# NDUFA3 (NADH dehydrogenase [ubiquinone] 1 alpha subcomplex subunit 3) in Homo sapiens (entries 1 to 227 of 455)

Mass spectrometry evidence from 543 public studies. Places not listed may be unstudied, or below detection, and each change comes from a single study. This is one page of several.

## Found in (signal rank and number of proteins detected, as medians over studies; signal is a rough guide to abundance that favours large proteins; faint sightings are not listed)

- interventricular septum	no. 250 of 5400 (1 study)
- jejunal enterocytes	no. 300 of 6200 (1 study)
- right atrial appendage	no. 400 of 3900 (1 study)
- jejunal mucosa	no. 510 of 6400 (1 study)
- right ventricle myocardium	no. 450 of 2600 (1 study)
- glioblastoma primary cells	no. 680 of 3200 (1 study)
- myocardium	no. 650 of 2800 (1 study)
- heart	no. 810 of 4200 (3 studies, 740 to 1100)
- left ventricle	no. 890 of 5000 (5 studies, 610 to 1800)
- mobilized peripheral blood CD34+ cells	no. 1200 of 8300 (1 study)
- amniotic fluid cells	no. 720 of 2700 (1 study)
- germinal vesicle oocytes	no. 1100 of 6000 (1 study)
- skeletal muscle fibers	no. 620 of 2000 (5 studies, 280 to 1000)
- heart left ventricle	no. 790 of 3100 (5 studies, 530 to 1800)
- iPSC-derived cardiomyocytes	no. 1100 of 6100 (6 studies, 230 to 2200)
- soleus muscle	no. 1000 of 4700 (2 studies, 820 to 1200)
- occipital artery	no. 970 of 4200 (1 study)
- left ventricle myocardium	no. 790 of 2700 (2 studies, 510 to 1100)
- leukemic stem/progenitor cells	no. 1400 of 7800 (1 study)
- differentiated neural progenitor cells	no. 1200 of 5900 (1 study)
- sensorimotor cortex	no. 880 of 3200 (1 study)
- left atrial appendage	no. 730 of 2200 (1 study)
- HCT-15 cells	no. 1200 of 5900 (2 studies, 630 to 1900)
- temporal artery	no. 1100 of 4200 (1 study)
- bile duct	no. 1100 of 4600 (1 study)
- white matter	no. 1400 of 6900 (1 study)
- temporal cortex	no. 1200 of 4800 (2 studies, 770 to 1600)
- muscle-tendon tissue	no. 960 of 3000 (1 study)
- CuFi-5 cells	no. 1100 of 3700 (1 study)
- left atrium	no. 1300 of 5300 (1 study)
- middle temporal gyrus	no. 1100 of 3200 (1 study)
- substantia nigra	no. 1300 of 4800 (3 studies, 840 to 1600)
- type 1 skeletal muscle fibers	no. 850 of 1900 (1 study)
- SK-BR-3 cells	no. 1100 of 3200 (1 study)
- SK-MEL-239 cells	no. 1400 of 4700 (1 study)
- high-grade glioma	no. 1400 of 4600 (1 study)
- prostate tumor orthograft (Homo sapiens with Mus musculus)	no. 1100 of 3000 (1 study)
- neural stem cells	no. 1900 of 8400 (2 studies, 1800 to 2000)
- Merkel cell carcinoma xenograft tumor (Homo sapiens with Mus musculus)	no. 2200 of 11000 (1 study)
- colorectal tumor	no. 2200 of 10000 (1 study)
- cardiac organoids	no. 1600 of 5200 (2 studies, 1300 to 2000)
- skin organoid epidermis	no. 1900 of 7100 (1 study)
- rectal cancer	no. 1400 of 4000 (1 study)
- skeletal muscle	no. 1200 of 2700 (11 studies, middle half 820 to 1400)
- premotor cortex	no. 1400 of 3700 (1 study)
- IMR-90 cells	no. 2000 of 7500 (1 study)
- cerebellar cortex	no. 910 of 1500 (1 study)
- Flp-In 293 cells	no. 2100 of 7700 (1 study)
- peripheral blood AML blasts	no. 1800 of 5500 (1 study)
- primary hepatocytes	no. 1700 of 4900 (3 studies, 940 to 1900)
- hippocampal graft (Homo sapiens with Mus musculus)	no. 2100 of 7600 (1 study)
- kidney	no. 1400 of 3200 (5 studies, 890 to 1600)
- hepatocytes	no. 1500 of 3800 (6 studies, 720 to 3300)
- HepG2 cells	no. 2200 of 7800 (11 studies, middle half 2100 to 3500)
- colon goblet cells	no. 2100 of 6800 (1 study)
- low-grade serous ovarian carcinoma cell lines	no. 1900 of 5500 (1 study)
- EA.hy926 cells	no. 2200 of 7900 (2 studies, 870 to 3600)
- dorsolateral prefrontal cortex	no. 1300 of 2800 (1 study)
- keratinocytes	no. 1500 of 3700 (2 studies, 1400 to 1600)
- iPSC-derived microglia	no. 1700 of 4500 (2 studies, 660 to 2700)
- prefrontal cortex	no. 1800 of 5000 (2 studies, 790 to 2800)
- lung adenocarcinoma cells	no. 2200 of 7100 (2 studies, 1700 to 2600)
- kidney tubulointerstitium	no. 2100 of 6800 (1 study)
- H1299 cells	no. 2300 of 7500 (2 studies, 2100 to 2400)
- hippocampus	no. 1700 of 4200 (3 studies, 680 to 2500)
- HepAD38 cells	no. 1800 of 4400 (1 study)
- cerebral cortex	no. 2000 of 5500 (4 studies, 1100 to 2700)
- LUHMES cells	no. 1800 of 4700 (2 studies, 1800 to 1900)
- SW480 cells	no. 2500 of 8500 (3 studies, 1200 to 4900)
- breast	no. 2300 of 7300 (1 study)
- retinal pigment epithelium	no. 2300 of 7100 (1 study)
- A549-ACE2 cells	no. 2000 of 5700 (1 study)
- AMO-1 cells	no. 2000 of 5300 (1 study)
- CD4+ T cells	no. 2400 of 7700 (2 studies, 2300 to 2600)
- 2-cell embryo	no. 2200 of 6100 (1 study)
- enteroids	no. 2200 of 6300 (1 study)
- intracellular in epithelial cells (Pseudomonas aeruginosa with Homo sapiens)	no. 1800 of 4200 (1 study)
- hepatocyte spheroids	no. 1600 of 3200 (3 studies, 1200 to 1700)
- placental villi	no. 1600 of 3200 (1 study)
- PSN1 cells	no. 2700 of 8900 (1 study)
- cerebellum	no. 1800 of 3700 (3 studies, 1400 to 2400)
- frontal cortex	no. 1800 of 3700 (2 studies, 1600 to 2000)
- HepaRG cells	no. 1400 of 2200 (2 studies, 1300 to 1500)
- right atrium	no. 2100 of 5200 (2 studies, 1300 to 3000)
- gastric cancer cell lines	no. 2600 of 7500 (1 study)
- LNCaP cells	no. 2400 of 6400 (2 studies, 1900 to 2800)
- HD-MB03 cells	no. 2000 of 4300 (2 studies, 1900 to 2100)
- frontal lobe	no. 1600 of 3000 (1 study)
- AML blasts	no. 2100 of 5000 (1 study)
- A549-ACE2 cells (Homo sapiens with Severe acute respiratory syndrome-related coronavirus)	no. 2300 of 5700 (1 study)
- A2780 cells	no. 2600 of 7600 (2 studies, 1700 to 3600)
- OCI-AML3 cells	no. 2000 of 4300 (3 studies, 1700 to 3800)
- A549-ACE2 cells (Homo sapiens with Severe acute respiratory syndrome coronavirus 2)	no. 2300 of 5700 (1 study)
- KARPAS-45 cells	no. 1800 of 3400 (1 study)
- liver	no. 2100 of 4800 (11 studies, middle half 1800 to 2500)
- P12-ICHIKAWA cells	no. 1800 of 3300 (1 study)
- foreskin fibroblasts	no. 1700 of 3000 (1 study)
- colorectal cancer organoids	no. 2400 of 6200 (1 study)
- kidney cortex	no. 2100 of 4600 (2 studies, 980 to 3300)
- BLM cells	no. 2700 of 7700 (1 study)
- HPNE cells	no. 2200 of 4900 (1 study)
- RD cells	no. 2800 of 7700 (2 studies, 2700 to 2800)
- tumor pericytes	no. 2400 of 5600 (1 study)
- 143B cells	no. 2100 of 4500 (1 study)
- stem cell-derived islets	no. 2200 of 4700 (1 study)
- OMM2.3 cells	no. 1800 of 3300 (1 study)
- PC-3 cells	no. 2700 of 6900 (5 studies, 930 to 3400)
- ALL-SIL cells	no. 1900 of 3300 (1 study)
- liver endothelial cells	no. 3000 of 8400 (1 study)
- kidney endothelial cells	no. 3000 of 8500 (1 study)
- peripheral blood leukemia cells	no. 2500 of 5600 (3 studies, 1800 to 2500)
- T cells	no. 2000 of 3700 (3 studies, 1600 to 2300)
- iPSC-derived cardiomyocyte differentiation culture	no. 2200 of 4400 (1 study)
- monocyte-derived macrophages	no. 2600 of 5900 (3 studies, 1400 to 3400)
- DKFZ-BT40 cells	no. 2500 of 5600 (1 study)
- lung endothelial cells	no. 3100 of 8500 (1 study)
- A549 cells	no. 2900 of 7300 (13 studies, middle half 2300 to 3200)
- colon mucosa	no. 1900 of 3300 (1 study)
- MRC-5 cells	no. 2300 of 4700 (2 studies, 1300 to 3400)
- endothelial colony forming cells	no. 3100 of 8300 (1 study)
- MCF10A cells	no. 2900 of 7200 (5 studies, 1600 to 4500)
- HSB-2 cells	no. 2000 of 3300 (1 study)
- HEL cells	no. 2500 of 5500 (1 study)
- hepatic stellate cells	no. 2700 of 6400 (1 study)
- U-87 MG cells	no. 2900 of 7400 (1 study)
- skin-derived mast cells	no. 2200 of 4100 (1 study)
- ovarian tumor	no. 3000 of 7700 (2 studies, 2400 to 3600)
- HPDE cells	no. 1700 of 2500 (1 study)
- AML cells	no. 2500 of 5400 (2 studies, 2100 to 3000)
- MCF7 cells	no. 2900 of 7200 (11 studies, middle half 1600 to 3300)
- prostate cancer organoids	no. 2900 of 7100 (1 study)
- EBC-1 cells	no. 2900 of 7100 (1 study)
- OVCAR-3 cells	no. 2700 of 6000 (2 studies, 960 to 4400)
- memory T cells	no. 2600 of 5500 (1 study)
- NCI-H1975 cells	no. 3100 of 7900 (1 study)
- pancreatic duct-like organoids	no. 2500 of 5200 (2 studies, 2100 to 2900)
- HaCaT cells	no. 3300 of 9000 (2 studies, 3300 to 3400)
- LS180 cells	no. 3700 of 11000 (1 study)
- MM.1S cells	no. 2900 of 6800 (3 studies, 2200 to 5800)
- CD4+ CAR-T cells	no. 2500 of 5100 (1 study)
- placental villi (Homo sapiens with Zika virus)	no. 2000 of 3200 (1 study)
- prostate cancer cells	no. 3300 of 8400 (2 studies, 2700 to 3800)
- cardiac endothelial cells	no. 3300 of 8400 (1 study)
- liver metastasis	no. 3000 of 7000 (1 study)
- fibroblasts	no. 3100 of 7500 (2 studies, 1700 to 4500)
- brain endothelial cells	no. 3300 of 8500 (1 study)
- proximal tubular epithelial cells	no. 2900 of 6400 (1 study)
- RPMI-8226 cells	no. 2800 of 6200 (2 studies, 2600 to 3100)
- monocytes	no. 2100 of 3400 (1 study)
- HEK293T cells	no. 3000 of 7000 (17 studies, middle half 2100 to 3800)
- pancreatic ductal adenocarcinoma xenograft (Homo sapiens with Mus musculus)	no. 1900 of 2800 (1 study)
- UM-UC-3 cells	no. 2600 of 5200 (1 study)
- OCI-Ly1 cells	no. 3300 of 7900 (1 study)
- SK-MEL-2 cells	no. 3300 of 8000 (1 study)
- A549 cells (Homo sapiens with Influenza A virus)	no. 3400 of 8800 (2 studies, 2500 to 4400)
- HEK293 cells	no. 3100 of 7100 (25 studies, middle half 1900 to 3600)
- N/TERT-1 keratinocytes	no. 3100 of 6900 (1 study)
- intestinal epithelial cell monolayers	no. 2700 of 5500 (1 study)
- iPSC-derived midbrain dopaminergic neurons	no. 3000 of 6800 (2 studies, 2200 to 3900)
- A431 cells	no. 3300 of 7900 (3 studies, 2600 to 3800)
- DKFZ-BT66 cells	no. 2800 of 5700 (1 study)
- aortic endothelial cells	no. 3500 of 8600 (1 study)
- HUVEC	no. 3200 of 7500 (4 studies, 2500 to 3600)
- NCI-H2030 cells	no. 2800 of 5600 (2 studies, 1400 to 4200)
- CD34+ bone marrow cells	no. 2400 of 4100 (1 study)
- Huh7 cells	no. 3400 of 7900 (6 studies, 1000 to 6300)
- cultured cancer cells	no. 3500 of 8300 (1 study)
- LM3 cells	no. 2800 of 5300 (1 study)
- HEK293 Flp-In cells	no. 3500 of 8400 (1 study)
- RKO cells	no. 2700 of 5100 (2 studies, 1900 to 3500)
- T47D cells	no. 2300 of 3600 (3 studies, 1600 to 4100)
- DAOY cells	no. 3200 of 7000 (1 study)
- colon organoids	no. 3300 of 7500 (1 study)
- pluripotent stem cells	no. 2900 of 5600 (1 study)
- granulosa cells	no. 2400 of 4000 (2 studies, 2000 to 2800)
- K562 cells	no. 3300 of 7300 (8 studies, middle half 2800 to 4600)
- induced pluripotent stem cells	no. 3400 of 7900 (7 studies, 1200 to 6400)
- paraganglioma	no. 2300 of 3500 (1 study)
- AGS cells	no. 2800 of 5300 (3 studies, 2700 to 2800)
- stem cell-derived cardiomyocyte aggregates	no. 2400 of 4000 (1 study)
- blood outgrowth endothelial cells	no. 3500 of 8300 (1 study)
- HCT116 cells	no. 3000 of 6000 (17 studies, middle half 2000 to 3600)
- BeWo b30 cells	no. 2400 of 4000 (1 study)
- colon	no. 2700 of 4800 (3 studies, 1900 to 2900)
- HFF-1 cells	no. 3300 of 7200 (2 studies, 3300 to 3400)
- SKOV3-IP1 cells	no. 3100 of 6300 (1 study)
- prostate	no. 2700 of 4700 (2 studies, 1400 to 3900)
- SK-MEL-147 cells	no. 3500 of 8000 (1 study)
- sperm	no. 2800 of 5000 (3 studies, 2400 to 2800)
- synovial fibroblasts	no. 3000 of 6000 (1 study)
- A673 cells	no. 3100 of 6300 (1 study)
- HSMM-C3 cells	no. 2500 of 4100 (1 study)
- MV4-11 cells	no. 3100 of 6300 (4 studies, 2200 to 3600)
- HL-60 cells	no. 3000 of 5700 (3 studies, 2700 to 3300)
- skin	no. 2900 of 5200 (1 study)
- HFFF2 cells (Homo sapiens with Human betaherpesvirus 5)	no. 3300 of 6800 (1 study)
- HAP1 cells	no. 3300 of 7100 (3 studies, 2100 to 3800)
- MOLM-13 cells	no. 3500 of 7600 (2 studies, 3300 to 3600)
- MelJuso cells	no. 2300 of 3400 (1 study)
- RH36 cells	no. 2600 of 4300 (1 study)
- pancreatic tumor	no. 3600 of 8200 (2 studies, 3100 to 4100)
- induced neurons	no. 3500 of 7600 (3 studies, 1400 to 4300)
- myotubes	no. 2800 of 4800 (1 study)
- lung tumor	no. 2900 of 5300 (2 studies, 1500 to 4300)
- A375 cells	no. 3100 of 6200 (8 studies, middle half 2600 to 3400)
- head and neck squamous cell carcinoma tumor	no. 3800 of 9200 (1 study)
- urinary bladder	no. 2700 of 4600 (1 study)
- KCNR cells	no. 3800 of 8700 (1 study)
- 22Rv1 cells	no. 3200 of 6300 (2 studies, 3000 to 3400)
- SW1463 cells	no. 3800 of 8600 (1 study)
- SK-MEL-28 cells	no. 4200 of 11000 (1 study)
- patient-derived tumoroids	no. 3300 of 6600 (1 study)
- DLD-1 cells	no. 3900 of 9300 (2 studies, 3600 to 4200)
- HFFF2 cells	no. 3300 of 6700 (1 study)
- cultured adipocytes	no. 3200 of 6000 (1 study)
- BT-549 cells	no. 3000 of 5400 (2 studies, 2300 to 3800)
- bone marrow mesenchymal stem cells	no. 3500 of 7100 (1 study)
- THP-1 macrophages	no. 3100 of 5500 (3 studies, 2700 to 3800)
- 1321N1 cells	no. 4300 of 11000 (1 study)
- Calu-3 cells (Homo sapiens with Severe acute respiratory syndrome coronavirus 2)	no. 3600 of 7500 (2 studies, 2200 to 5000)
- Huh7 xenograft tumor (Homo sapiens with Mus musculus)	no. 2800 of 4400 (1 study)
- NB4 cells	no. 3000 of 4900 (2 studies, 2200 to 3700)
- valve interstitial cells	no. 3700 of 7600 (1 study)
- THP-1 cells	no. 3300 of 6100 (6 studies, 1400 to 4400)
- GP2d cells	no. 3400 of 6200 (1 study)
- BT40 cells	no. 2900 of 4600 (1 study)
- iPSC-derived neurons	no. 3500 of 6800 (4 studies, 2100 to 5200)